## Saccharomyces cerevisiae PKH1 (Serine/threonine-protein kinase PKH1) [Q03407]

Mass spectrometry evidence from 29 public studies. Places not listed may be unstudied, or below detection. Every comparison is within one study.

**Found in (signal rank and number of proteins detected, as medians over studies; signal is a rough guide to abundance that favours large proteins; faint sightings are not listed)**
- cultured cells — no. 2400 of 3900 (22 studies, middle half 1900 to 2700)

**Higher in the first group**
- wild-type Saccharomyces cerevisiae cells grown in SCD medium | tunicamycin (4 h) vs untreated | 2-fold (n=4)
- wild-type Saccharomyces cerevisiae cells grown in SCD medium | tunicamycin (4 h) vs untreated, in rpn4 deletion cells | 2.4-fold (n=4)

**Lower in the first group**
- soluble fraction of Saccharomyces cerevisiae cultures | 46 °C for 30 min vs 25 °C | 6.1-fold (n=3)
- Saccharomyces cerevisiae W303-derived yeast cells | pho81 deletion vs wild type, both under phosphate starvation | 1.5-fold (n=3)

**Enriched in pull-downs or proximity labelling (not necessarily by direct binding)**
- Xrn1-TAP affinity purifications from Saccharomyces cerevisiae (BY4741 background) vs total cell extracts of Saccharomyces cerevisiae Xrn1-TAP strain (BY4741 background) | Xrn1-TAP eluate vs total cell extract, post-diauxic shift | quantified only in Xrn1-TAP eluate (n=3)

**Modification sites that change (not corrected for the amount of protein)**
- S15 phosphorylation (Q03407): Saccharomyces cerevisiae cells grown in synthetic dextrose complete medium | rapamycin for 1 h vs untreated, in npr1 deletion cells | 6-fold lower (n=3)
- S15 phosphorylation (Q03407): Saccharomyces cerevisiae wild-type cells grown in synthetic dextrose complete medium | nitrogen starvation vs exponential growth, wild type | 13-fold higher (n=6)
- S426 phosphorylation (Q03407): Saccharomyces cerevisiae cells grown in synthetic dextrose complete medium | rapamycin for 1 h vs untreated, in npr1 deletion cells | 1.9-fold higher (n=3)
- S491 phosphorylation (Q03407): Saccharomyces cerevisiae cells grown in synthetic dextrose complete medium | rapamycin for 1 h vs untreated, in npr1 deletion cells | 2.1-fold higher (n=3)
- S493 phosphorylation (Q03407): Saccharomyces cerevisiae cells grown in synthetic dextrose complete medium | rim15 deletion vs wild type, both treated with rapamycin for 1 h | 2.5-fold lower (n=3)
- S493 phosphorylation (Q03407): Saccharomyces cerevisiae cells grown in synthetic dextrose complete medium | rapamycin for 1 h vs untreated, in npr1 deletion cells | 2.2-fold higher (n=3)
- S493 phosphorylation (Q03407): Saccharomyces cerevisiae cells grown in SD medium | 8 days of starvation vs exponential growth, both untreated | 6.6-fold lower (n=3)
- S511 phosphorylation (Q03407): Saccharomyces cerevisiae BY4741 cells | starvation vs exponential growth | 4.5-fold higher (n=2)
- S513 phosphorylation (Q03407): Saccharomyces cerevisiae wild-type cells grown in synthetic dextrose complete medium | nitrogen starvation vs exponential growth, wild type | 1.5-fold higher (n=6)
- S514 phosphorylation (Q03407): Saccharomyces cerevisiae cells grown in synthetic dextrose complete medium | rim15 deletion vs wild type, both treated with rapamycin for 1 h | 2.9-fold lower (n=3)
- S514 phosphorylation (Q03407): Saccharomyces cerevisiae wild-type cells grown in synthetic dextrose complete medium | nitrogen starvation vs exponential growth, wild type | 2-fold lower (n=6)
- S530 phosphorylation (Q03407): Saccharomyces cerevisiae cells grown in synthetic dextrose complete medium | rapamycin for 1 h vs untreated, in npr1 deletion cells | 1.5-fold higher (n=3)
- T61 phosphorylation (Q03407): Saccharomyces cerevisiae cells grown in synthetic dextrose complete medium | rapamycin for 1 h vs untreated, in npr1 deletion cells | 2.1-fold higher (n=3)